**BTB/POZ domain-containing protein 8 (Btbd8), Rattus norvegicus [D4A0X3]**

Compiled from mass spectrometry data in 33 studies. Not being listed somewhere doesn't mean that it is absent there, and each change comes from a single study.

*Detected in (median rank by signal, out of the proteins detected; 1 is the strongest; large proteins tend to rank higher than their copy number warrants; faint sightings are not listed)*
  lateral septum  rank 710 of 3800 (1 study)
  INS-1E cells  rank 1500 of 10000 (1 study)
  frontal cortex  rank 1500 of 5800 (2 studies, 1400 to 1600)
  neocortex  rank 1200 of 3300 (1 study)
  cerebellum molecular layer  rank 1600 of 5100 (1 study)
  hippocampus  rank 1800 of 4800 (7 studies, 1100 to 3000)
  cerebral cortex  rank 1800 of 3900 (1 study)
  INS-1 cells  rank 2100 of 5000 (1 study)
  brain  rank 1700 of 3300 (8 studies, middle half 1300 to 1800)
  cortical neurons  rank 2100 of 4700 (1 study)
  medial amygdala  rank 2100 of 4500 (1 study)
  cerebellar white matter  rank 2200 of 4900 (1 study)
  medial prefrontal cortex  rank 2200 of 4500 (1 study)
  nucleus accumbens  rank 2600 of 5900 (2 studies, 2200 to 2900)
  spinal cord  rank 2800 of 6200 (3 studies, 940 to 4100)
  INS-1 832/13 cells  rank 2000 of 3200 (1 study)
  neurointermediate lobe of pituitary  rank 3200 of 7400 (2 studies, 3100 to 3400)
  trigeminal ganglion  rank 3300 of 4800 (1 study)

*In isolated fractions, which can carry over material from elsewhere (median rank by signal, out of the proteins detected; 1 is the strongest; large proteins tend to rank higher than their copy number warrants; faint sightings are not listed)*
  INS-1E cells, cytoplasm  rank 1100 of 6800 (1 study)
  INS-1E cells, membranes  rank 1400 of 9300 (1 study)
  frontal cortex, synaptosomes  rank 1500 of 6700 (1 study)

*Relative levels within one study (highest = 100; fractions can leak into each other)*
  fractions of INS-1E cells: cytoplasm 100, membranes 57, whole 55, nucleus 12

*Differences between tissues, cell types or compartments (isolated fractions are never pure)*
  Rattus norvegicus INS-1E cells | nucleus vs total lysate | 5.1× lower (n=3)
  Rattus norvegicus | liver vs brain | quantified only in brain (n=8, technical repeats)

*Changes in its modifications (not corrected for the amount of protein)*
  S1561 phosphorylation (D4A0X3): differentiated rat L6 myotubes | aripiprazole vs untreated | 2.4× lower (n=4)
  S727 and/or S730 phosphorylation (D4A0X3): differentiated rat L6 myotubes | aripiprazole vs untreated | 1.9× lower (n=4)
  S727 and/or S730 phosphorylation (D4A0X3): differentiated rat L6 myotubes | thapsigargin vs untreated | 3.6× higher (n=4)
  S727 and/or S730 phosphorylation (D4A0X3): differentiated rat L6 myotubes | hyperosmotic stress vs untreated | 3.8× higher (n=3)